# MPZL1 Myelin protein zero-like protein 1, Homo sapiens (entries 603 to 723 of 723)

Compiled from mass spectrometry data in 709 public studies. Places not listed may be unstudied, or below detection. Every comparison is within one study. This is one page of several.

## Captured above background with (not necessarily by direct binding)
anti-PD-L1 proximity biotinylation pull-down vs IgG1 isotype control — streptavidin pull-downs of surface proximity-biotinylated proteins from human BLM melanoma cells — 6.1× (n=3)
biotin vs no biotin in MyrPalm-BirA* cells — streptavidin pull-downs from sucrose-gradient fractions of human cells expressing MyrPalm-BirA* — quantified only in MyrPalm plus biotin (n=3)
MyrPalm-BirA* with biotin vs non-targeted BirA* — streptavidin pull-downs from sucrose-gradient fractions of human cells expressing MyrPalm-BirA* vs streptavidin pull-downs from sucrose-gradient fractions of human cells expressing BirA* — quantified only in MyrPalm plus biotin (n=2)
V5-MOSPD2 pull-down vs untagged control pull-down — anti-V5 nanobody pull-downs from Toxoplasma gondii ME49-infected human foreskin fibroblasts — quantified only in V5-MOSPD2 bait (n=2)
Kir2.1 wild-type BioID vs transmembrane control BioID — BirA*-FLAG bait BioID streptavidin pull-downs from human Flp-In T-REx 293 cells — 12× (n=3)
Kir2.1 Δ314-315 mutant BioID vs transmembrane control BioID — BirA*-FLAG bait BioID streptavidin pull-downs from human Flp-In T-REx 293 cells — 3.3× (n=3)
EPHB6-BirA*-FLAG pull-down vs YFP-BirA*-FLAG control — streptavidin pull-downs from human Flp-In T-REx HEK293 cells expressing BirA* fusion proteins, treated with tetracycline and biotin — quantified only in EPHB6 bait (n=3)
APEX2-CFTR WT pull-down vs non-transfected cells — streptavidin pull-downs of biotinylated proteins from human HEK293 cells — quantified only in APEX2-CFTR WT (n=3)
TurboID-CFTR WT pull-down vs non-transfected cells — streptavidin pull-downs of biotinylated proteins from human HEK293 cells — quantified only in TurboID-CFTR WT (n=4)
LYN-miniTurbo pull-down vs GFP-miniTurbo, both DMSO — streptavidin pull-downs of miniTurbo proximity labelling in human Flp-In T-REx 293 cells — 8.8× (n=3)
EGFP-MAST1 truncation mast27 pull-down vs EGFP alone — GFP-Trap pull-downs from human HEK293 cells overexpressing EGFP-tagged constructs — quantified only in MAST1 trunc 27 (n=3)
EGFP-MAST1 truncation mast116 pull-down vs EGFP alone — GFP-Trap pull-downs from human HEK293 cells overexpressing EGFP-tagged constructs — quantified only in MAST1 trunc 116 (n=3)
TurboID-TMEM192 vs cytosolic TurboID-NES, both after starvation and replenishment — streptavidin pull-downs of biotinylated proteins from human Flp-In T-REx 293 cells expressing TurboID fusions — quantified only in TMEM192 replenished (n=3)
TMEM192-3xHA vs TMEM192-2xFLAG IP, in parental cells — lysosome immunoprecipitations from human 293T cells expressing tagged TMEM192 — quantified only in PAR HA LysoIP (n=4)
biotinylated glycoproteins vs non-biotinylated background, parental cells — cell surface of human 293T cells — 430× (n=4)
biotinylated glycoproteins vs non-biotinylated background, TECPR2 mutant cells — cell surface of human 293T cells — 810× (n=4)
TurboID-TMEM120A vs TurboID-NES — streptavidin pull-downs from ER membrane fractions of human HEK293T cells treated with oleic acid — 4.8× (n=3)
mEGFP-SEC22B pull-down vs mEGFP alone pull-down — GFP-Trap pull-downs from lentivirally transduced human HUVECs — quantified only in SEC22B-GFP (n=3)
TLR7 probe vs IgG control — streptavidin pull-downs of cell-surface proximity-labelled human MEL562 melanoma cells — 40× (n=3)
biotin-labelled surface pull-down vs no-biotin control — surface-biotinylated proteins from human NCH82 glioblastoma cells — quantified only in NCH82 biotin (n=3)
Ac4GalNAz-labelled pull-down vs vehicle (DMSO) pull-down — streptavidin pull-downs of newly synthesized extracellular matrix proteins from human NCI-H358 lung carcinoma cells grown in decellularized rat lung scaffolds — quantified only in scaffold Ac4GalNAz (n=3)
endocytosed biotinylated capture vs control capture, hypoxia — streptavidin pull-downs from patient-derived glioblastoma culture U3047MG — quantified only in Endocytosed hypoxia (n=3)
surface biotinylation pull-down vs non-biotinylated control — KMT2A-rearranged B-cell precursor acute lymphoblastic leukemia patient-derived xenograft cells isolated from spleens of NSG mice — quantified only in Biotinylated (n=11)
basolateral biotinylated pull-down vs non-biotinylated background — NeutrAvidin pull-downs from polarized human T84 cell monolayers on transwell inserts — 13× (n=4)
biotin-labelled surface pull-down vs no-biotin control — surface-biotinylated proteins from human U-87 MG glioblastoma cells — quantified only in U87 biotin (n=3)
surface-biotinylated capture vs control capture, hypoxia — streptavidin pull-downs from human U87MG glioma cells — quantified only in Surface hypoxia (n=3)
endocytosed biotinylated capture vs control capture, hypoxia — streptavidin pull-downs from human U87MG glioma cells — quantified only in Endocytosed hypoxia (n=3)
FRS2-APEX2 pull-down vs FRS2-mNeonGreen no-APEX control, in serum-free medium — streptavidin pull-downs of biotin-phenol-labeled proteins from human UW228 medulloblastoma cells expressing FRS2 fusions — quantified only in APEX2 serum-free (n=3)

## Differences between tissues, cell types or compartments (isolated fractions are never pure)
P1 subpopulation vs unfractionated bulk sEVs — Homo sapiens cardiac progenitor cells extracellular vesicles — 2.6× higher (n=4)
P1 vs P2 subpopulation — small extracellular vesicles from human cardiac progenitor cell cultures, SEC-separated — 2.7× higher (n=4)
isolated cerebral vessels vs bulk cortical tissue — cortical brain tissue of healthy adult humans — 3.6× higher (n=4)
exomeres vs extracellular vesicle pellet, 2D culture — conditioned medium of human DiFi colorectal cancer cells — quantified only in EV pellet 2D (n=3)
supermeres vs extracellular vesicle pellet, 2D culture — conditioned medium of human DiFi colorectal cancer cells — quantified only in EV pellet 2D (n=3)
non-vesicular fraction vs small EVs — conditioned medium of human DiFi colorectal cancer cells grown in a 3D hollow-fiber bioreactor — quantified only in Small EVs (n=4)
fibroblasts vs iPSCs — Homo sapiens — 4.1× higher (n=3)
foreskin fibroblasts vs H9 embryonic stem cells — Homo sapiens — 1.9× higher (n=3)
foreskin fibroblasts vs HS980 embryonic stem cells — Homo sapiens — 1.5× higher (n=3)
nuclear vs cytoplasmic fraction, mock-infected — Homo sapiens foreskin fibroblasts — 3.3× lower (n=3)
plasma membrane vs crude membrane in HBMEC/ciB cells — Homo sapiens HBMEC/ciB cells — 2× higher (n=3)
plasma membrane vs crude membrane in hCMEC/D3 cells — Homo sapiens hCMEC/D3 cells — 1.5× higher (n=3)
microsomes vs cell lysate — human HEK293T cells expressing cleavable epitope-tagged REEP5 — 1.6× higher (n=3)
microsomes vs cell lysate — human HEK293T cells expressing cleavable epitope-tagged SEC61b — 1.4× higher (n=3)
100,000 g pellet vs 10,000 g pellet — extracellular vesicles from conditioned medium of human Jurkat cells — 2.7× higher (n=3)
extracellular vesicle fraction vs soluble factor fraction — serum-free conditioned medium of human MRC5 lung fibroblasts — quantified only in EV fraction (n=5)
nucleus vs whole cell input — human neural stem cells — 1.6× higher (n=4)
nucleus vs cytosol — human neural stem cells — 2× higher (n=4)
PC3 vs 22RV1 cells, both vehicle controls in full medium — Homo sapiens — 2.1× lower (n=2)
small extracellular vesicles vs cell lysate — human SW620 colorectal cancer cells — quantified only in SW620 sEV (n=3)
large extracellular vesicles vs cell lysate — human SW620 colorectal cancer cells — quantified only in SW620 lEV (n=3)
extracellular vesicles vs whole cell lysate — Homo sapiens trophectoderm stem cells — 26× higher (n=6)

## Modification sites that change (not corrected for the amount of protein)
K213 ubiquitylation (GlyGly on lysine) (O95297): atrial fibrillation vs sinus rhythm — left atrial appendage tissue of patients undergoing cardiac valve surgery — 1.8× higher (n=3)
S204 phosphorylation (O95297): HBSS starvation (1 h) vs fed DMEM — human A549 cells — 3.5× higher (n=6)
S204 phosphorylation (O95297): 10% serum (10 min) vs untreated — human cardiac myocytes (HCM) in culture — 250× lower (n=4)
S204 phosphorylation (O95297): 10% serum (10 min) vs untreated — human ML-1 cells — 1.7× lower (n=4)
S204 phosphorylation (O95297): cisplatin for 24 h vs untreated, V5 control cells — human OVCAR5 ovarian cancer cells — 1.6× lower (n=4)
S204 phosphorylation (O95297): cisplatin for 24 h vs untreated, V5-CT45 cells — human OVCAR5 ovarian cancer cells — 5.7× lower (n=4)
S204 phosphorylation (O95297): 2 µM rosiglitazone vs solvent control — differentiated human SGBS adipocytes at day 12 — 5.9× higher (n=4)
S206 phosphorylation (O95297): 10% serum (10 min) vs untreated — human cardiac myocytes (HCM) in culture — 51× lower (n=4)
S206 phosphorylation (O95297): kinase-dead DYRK1A(K188R)-SFB vs wild-type DYRK1A-SFB overexpression — human RPE-1 retinal pigment epithelial cells — 1.4× lower (n=4)
S208 phosphorylation (O95297): HBSS starvation (1 h) vs fed DMEM — human A549 cells — 2.6× higher (n=6)
S208 phosphorylation (O95297): 30 min anti-IgM stimulation vs unstimulated, both with DMSO solvent — human BL-2 Burkitt lymphoma cells — 1.3× higher (n=2)
S208 phosphorylation (O95297): 10% serum (10 min) vs untreated — human cardiac myocytes (HCM) in culture — 1.9× lower (n=4)
S208 phosphorylation (O95297): MRTX1257 (24 h) vs DMSO — human SW837 colorectal cancer cells — 1.4× lower (n=4)
S210 phosphorylation (O95297): hypoxia and glucose deprivation vs normoxia and glucose-replete — human 5637 bladder cancer cells — 2.8× lower (n=3)
S210 phosphorylation (O95297): MRTX1257 (24 h) vs DMSO — human NCI-H358 lung cancer cells — 1.6× lower (n=4)
S210 phosphorylation (O95297): Salmonella infection (30 min) vs uninfected — human HCT116 cells — 1.9× higher (n=3)
S210 phosphorylation (O95297): Salmonella infection for 2 h vs 30 min — human HCT116 cells — 1.7× lower (n=3)
S210 phosphorylation (O95297): copanlisib plus subasumstat (24 h) vs vehicle control (24 h) — human pancreatic ductal adenocarcinoma cells — 2× lower (n=3)
S210 phosphorylation (O95297): DYRK1B-SFB overexpression (doxycycline, 36 h) vs DYRK1B control line — human RPE1 epithelial cells — 5.4× lower (n=2)
S210 phosphorylation (O95297): DYRK1A(WT)-SFB overexpression vs parental — human RPE-1 retinal pigment epithelial cells — 1.9× lower (n=4)
S210 phosphorylation (O95297): kinase-dead DYRK1A(K188R)-SFB vs wild-type DYRK1A-SFB overexpression — human RPE-1 retinal pigment epithelial cells — 2× higher (n=4)
S210 phosphorylation (O95297): LB-100 (4 µM, 12 h) vs untreated — human SW-480 colorectal adenocarcinoma cells — 1.8× lower (n=4)
S210 phosphorylation (O95297): 10 µM ALGERNON (72 h) vs untreated — human U251 glioblastoma cells — 1.9× higher (n=4)
S210 phosphorylation (O95297): ionizing irradiation vs untreated, urea lysis — human U2OS osteosarcoma cells — 1.9× lower (n=3)
S219 phosphorylation (O95297): cisplatin for 24 h vs untreated, V5 control cells — human OVCAR5 ovarian cancer cells — 2.1× lower (n=4)
S219 phosphorylation (O95297): cisplatin for 24 h vs untreated, V5-CT45 cells — human OVCAR5 ovarian cancer cells — 2.7× lower (n=4)
S219 phosphorylation (O95297): USP7 inhibitor (2 h) vs untreated — human retinal pigment epithelial cells — 1.5× lower (n=3)
S219 phosphorylation (O95297): USP7 inhibitor (4 h) vs untreated — human retinal pigment epithelial cells — 1.5× lower (n=2)
S219 phosphorylation (O95297): okadaic acid vs untreated — human retinal pigment epithelial cells — 1.4× lower (n=3)
S219 phosphorylation (O95297): DYRK1A(WT)-SFB overexpression vs parental — human RPE-1 retinal pigment epithelial cells — 1.8× higher (n=4)
S219 phosphorylation (O95297): kinase-dead DYRK1A(K188R)-SFB vs wild-type DYRK1A-SFB overexpression — human RPE-1 retinal pigment epithelial cells — 2.1× lower (n=4)
S219 phosphorylation (O95297): 4 days vs 0 min of differentiation — human pluripotent stem cells differentiating into cerebral organoids — 1.5× lower (n=4)
S221 phosphorylation (O95297): 30 min anti-IgM stimulation vs unstimulated, both with DMSO solvent — human BL-2 Burkitt lymphoma cells — 1.8× higher (n=2)
S221 phosphorylation (O95297): 10% serum (10 min) vs untreated — human cardiac myocytes (HCM) in culture — 2.3× higher (n=4)
S221 phosphorylation (O95297): Salmonella infection (30 min) vs uninfected — human HCT116 cells — 2.8× higher (n=3)
S221 phosphorylation (O95297): Salmonella infection for 2 h vs 30 min — human HCT116 cells — 2× lower (n=3)
S221 phosphorylation (O95297): 14H SGK inhibitor vs DMSO, both with IGF1 — human HEK293 cells — 3.6× higher (n=3)
S221 phosphorylation (O95297): 10% serum (10 min) vs untreated — human ML-1 cells — 1.9× higher (n=4)
S221 phosphorylation (O95297): cisplatin for 24 h vs untreated, V5-CT45 cells — human OVCAR5 ovarian cancer cells — 2.3× lower (n=4)
S221 phosphorylation (O95297): LB-100 (4 µM, 12 h) vs untreated — human SW-480 colorectal adenocarcinoma cells — 1.9× higher (n=4)
S229 phosphorylation (O95297): 10% serum (10 min) vs untreated — human cardiac myocytes (HCM) in culture — 1.9× higher (n=4)
S229 phosphorylation (O95297): 10% serum (10 min) vs untreated — human HepG2 cells — 3.5× lower (n=4)
S260 phosphorylation (O95297): 30 min anti-IgM stimulation vs unstimulated, both with DMSO solvent — human BL-2 Burkitt lymphoma cells — 2.2× higher (n=2)
S260 phosphorylation (O95297): 10% serum (10 min) vs untreated — human BT-474 cells — 1.5× lower (n=4)
S260 phosphorylation (O95297): Salmonella infection (30 min) vs uninfected — human HCT116 cells — 1.6× higher (n=3)
S260 phosphorylation (O95297): cisplatin for 24 h vs untreated, V5 control cells — human OVCAR5 ovarian cancer cells — 1.7× lower (n=4)
S260 phosphorylation (O95297): USP7 inhibitor (2 h) vs untreated — human retinal pigment epithelial cells — 1.7× higher (n=3)
S260 phosphorylation (O95297): USP7 inhibitor (4 h) vs untreated — human retinal pigment epithelial cells — 2.5× higher (n=2)
S260 phosphorylation (O95297): okadaic acid vs untreated — human retinal pigment epithelial cells — 3.3× higher (n=3)
S260 phosphorylation (O95297): DYRK1B-SFB overexpression (doxycycline, 36 h) vs DYRK1B control line — human RPE1 epithelial cells — 1.3× higher (n=2)
T223 phosphorylation (O95297): vvDD-IL2 vaccinia virus infection vs mock — human PANC-1 pancreatic carcinoma cells — 1.8× higher (n=4)
Y241 phosphorylation (O95297): 10% serum (10 min) vs untreated — human HaCaT cells — 1.8× higher (n=4)
Y241 tyrosine phosphorylation (O95297): CSK inhibitor (15 min) vs DMSO — human HBL1 B-cell lymphoma cells — 1.8× higher (n=3)
Y241 phosphorylation (O95297): Salmonella infection (30 min) vs uninfected — human HCT116 cells — 2.2× higher (n=3)
Y241 phosphorylation (O95297): 10% serum (10 min) vs untreated — human HepG2 cells — 1.8× higher (n=4)
Y241 phosphorylation (O95297): 10% serum (10 min) vs untreated — human ML-1 cells — 1.6× higher (n=4)
Y241 phosphorylation (O95297): regorafenib, selumetinib, vemurafenib and GDC-0994 combination vs vehicle — human SW620 colorectal carcinoma cells — 1.5× lower (n=2)
Y263 phosphorylation (O95297): osimertinib-resistant AZR4 vs sensitive parental, both DMSO-treated — human H1975 lung adenocarcinoma cells — 1.9× lower (n=3)
Y263 phosphorylation (O95297): 10% serum (10 min) vs untreated — human HaCaT cells — 1.9× higher (n=4)
Y263 tyrosine phosphorylation (O95297): CSK inhibitor (15 min) vs DMSO — human HBL1 B-cell lymphoma cells — 2.4× higher (n=3)
Y263 phosphorylation (O95297): imatinib-resistant ImR vs parental K562, both drug-free — human K562 chronic myeloid leukemia cells and their imatinib-resistant derivative ImR — 3.7× lower (n=4)
Y263 phosphorylation (O95297): FGF4 (1 h) vs untreated — human MCF-7 breast cancer cells — 2× higher (n=3)
Y263 phosphorylation (O95297): 10% serum (10 min) vs untreated — human MIA PaCa-2 cells — 1.6× higher (n=4)
Y263 phosphorylation (O95297): vvDD-IL2 vaccinia virus infection vs mock — human PANC-1 pancreatic carcinoma cells — 1.6× higher (n=4)
Y263 phosphorylation (O95297): USP7 inhibitor (2 h) vs untreated — human retinal pigment epithelial cells — 1.4× lower (n=3)
Y263 phosphorylation (O95297): okadaic acid vs untreated — human retinal pigment epithelial cells — 1.6× lower (n=3)
Y263 phosphorylation (O95297): DYRK1A(WT)-SFB overexpression vs parental — human RPE-1 retinal pigment epithelial cells — 1.6× higher (n=4)
Y263 phosphorylation (O95297): kinase-dead DYRK1A(K188R)-SFB vs wild-type DYRK1A-SFB overexpression — human RPE-1 retinal pigment epithelial cells — 2.2× lower (n=4)
Y263 phosphorylation (O95297): 8 days vs 0 min of differentiation — human pluripotent stem cells differentiating into cerebral organoids — 1.5× higher (n=4)
Y263 phosphorylation (O95297): hypoxia and glucose deprivation vs normoxia and glucose-replete — human T24 bladder cancer cells — 2.2× lower (n=3)
Y263 phosphotyrosine (O95297): ETC-159 (56 h) vs vehicle — orthotopic xenograft tumours of human HPAF-II pancreatic cancer cells in NSG mice — 1.6× higher (n=5)